**Trypanosoma cruzi TCDM_10373 (Chromosome partition protein Smc)**

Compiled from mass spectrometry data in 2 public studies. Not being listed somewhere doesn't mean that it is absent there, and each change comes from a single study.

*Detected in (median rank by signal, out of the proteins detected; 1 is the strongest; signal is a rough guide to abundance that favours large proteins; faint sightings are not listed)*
- cultured cells [no. 1800 of 3700 (1 study)]

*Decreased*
- Trypanosoma cruzi Sylvio X10 metacyclic trypomastigotes purified from culture vs Trypanosoma cruzi Sylvio X10 epimastigotes from axenic culture; metacyclic trypomastigotes vs epimastigotes: 2.5× (n=4)
- Trypanosoma cruzi Sylvio X10 cell culture-derived trypomastigotes from infected H9-C2 cardiomyocyte cultures vs Trypanosoma cruzi Sylvio X10 epimastigotes from axenic culture; cell-derived trypomastigotes vs epimastigotes: 3.3× (n=4)